Title: Rattus norvegicus Rnf112 – RING finger protein 112

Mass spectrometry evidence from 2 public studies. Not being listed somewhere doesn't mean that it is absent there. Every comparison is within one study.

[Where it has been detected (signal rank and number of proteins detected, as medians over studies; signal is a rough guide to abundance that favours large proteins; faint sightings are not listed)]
- INS-1E cells — rank 3500 of 10000 (1 study)

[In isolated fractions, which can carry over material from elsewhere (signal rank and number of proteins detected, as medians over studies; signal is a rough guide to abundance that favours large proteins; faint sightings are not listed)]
- INS-1E cells, membranes — rank 2300 of 9300 (1 study)

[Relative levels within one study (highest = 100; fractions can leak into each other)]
- fractions of INS-1E cells: membranes 100, whole 58, cytoplasm 41, nucleus 38

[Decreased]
- rat INS-1E insulinoma cells | thapsigargin 200 nM (16 h) vs untreated | 1.7x (n=2)
- rat INS-1E insulinoma cells | thapsigargin 200 nM (24 h) vs untreated | 1.7x (n=2)

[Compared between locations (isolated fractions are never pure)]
- Rattus norvegicus INS-1E cells | cytoplasm vs total lysate | 1.7x lower (n=3)
- Rattus norvegicus INS-1E cells | nucleus vs total lysate | 1.6x lower (n=3)